Title: Oligodendrocyte versus neuronal nuclei sorted from adult mouse brain: nuclear proteome

Nuclei from adult female mouse brain, with the cerebellum removed, were sorted without fixation into Olig2-positive oligodendrocyte-lineage nuclei and NeuN-positive neuronal nuclei. Equal numbers of nuclei were lysed directly and analysed by label-free mass spectrometry. Neuronal nuclei are larger than glial nuclei and carry more non-histone protein for the same DNA content.

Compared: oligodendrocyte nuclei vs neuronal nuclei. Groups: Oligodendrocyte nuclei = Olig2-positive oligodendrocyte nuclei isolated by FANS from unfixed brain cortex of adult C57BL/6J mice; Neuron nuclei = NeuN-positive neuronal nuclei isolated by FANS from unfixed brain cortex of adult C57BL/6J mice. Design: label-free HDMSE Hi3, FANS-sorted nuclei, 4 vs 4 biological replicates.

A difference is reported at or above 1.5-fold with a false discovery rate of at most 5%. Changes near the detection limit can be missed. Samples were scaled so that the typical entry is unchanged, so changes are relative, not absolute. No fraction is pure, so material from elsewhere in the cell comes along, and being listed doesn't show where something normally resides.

Of 733 proteins tested, 14 were higher and 19 lower in “Oligodendrocyte nuclei” than in “Neuron nuclei”.

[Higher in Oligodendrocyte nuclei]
H2az1/H2az2 (Histone H2A.Z): 5.3×, q=0.04; Smarca5 (SWI/SNF-related matrix-associated actin-dependent regulator of chromatin subfamily A member 5): 4.8×, q=0.03; H1-5 (Histone H1.5): 4.6×, q=0.02; Sec13 (Protein SEC13 homolog): 3.9×, q=0.04; Capza1 (F-actin-capping protein subunit alpha-1): 3.8×, q=0.04; Arl8a (ADP-ribosylation factor-like protein 8A): 3.7×, q=0.02; Gpatch2l (G patch domain-containing protein 2-like): 3.3×, q=0.02; Rtcb (RNA-splicing ligase RtcB homolog): 3.2×, q=0.04; Ccp110 (Centriolar coiled-coil protein of 110 kDa): 3.1×, q=0.02; Macroh2a2 (Core histone macro-H2A.2): 3×, q=0.04; Mix23 (Protein MIX23): 3×, q=0.04; Sf3b1 (Splicing factor 3B subunit 1): 2.7×, q=0.04; Supt16h (FACT complex subunit SPT16): 2.6×, q=0.05; Smu1 (WD40 repeat-containing protein SMU1): 2.6×, q=0.04.

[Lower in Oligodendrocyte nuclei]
Fam120b (Constitutive coactivator of peroxisome proliferator-activated receptor gamma): 74×, q=0.004; Camk2d (Calcium/calmodulin-dependent protein kinase type II subunit delta): 16×, q=0.02; Rbfox1/Rbfox2 (RNA binding protein fox-1 homolog 1): 13×, q=0.02; Adar (Double-stranded RNA-specific adenosine deaminase): 13×, q=0.02; Hmg20a (High mobility group protein 20A): 7×, q=0.04; Camk2a (Calcium/calmodulin-dependent protein kinase type II subunit alpha): 6×, q=0.004; Coil (Coilin): 5.4×, q=0.04; Ddx50 (ATP-dependent RNA helicase DDX50): 5.4×, q=0.04; Fbll1 (RNA 2'-O-methyltransferase FBLL1): 5.4×, q=0.006; Lemd3 (Inner nuclear membrane protein Man1): 5.3×, q=0.04; Elavl2 (ELAV-like protein 2): 3.5×, q=0.04; Matr3 (Matrin-3): 3.2×, q=0.02; Rbm14 (RNA-binding protein 14): 3.1×, q=0.03; Usp39 (Ubiquitin carboxyl-terminal hydrolase 39): 3×, q=0.03; Nup35 (Nucleoporin NUP35): 3×, q=0.04; Khdrbs3 (KH domain-containing, RNA-binding, signal transduction-associated protein 3): 2.7×, q=0.03; Dkc1 (H/ACA ribonucleoprotein complex subunit DKC1): 2.3×, q=0.04.
Sf3b4 (Splicing factor 3B subunit 4): 2.3×, q=0.04; Nop58 (Nucleolar protein 58): 2.1×, q=0.04.

Lower levels in oligodendrocyte nuclei fall on neuron-enriched RNA-binding proteins such as Rbfox1/2, Elavl2 and Khdrbs3 and on CaMKII subunits, while higher levels fall on histone variants (H2A.Z, H1.5, macroH2A.2) and the chromatin factors Smarca5 and Supt16h. Histones as a class run about twofold higher, as expected for smaller nuclei in which chromatin makes up more of the protein. Microglial nuclei share much of this pattern, so it reflects glia versus neurons more than features unique to oligodendrocytes.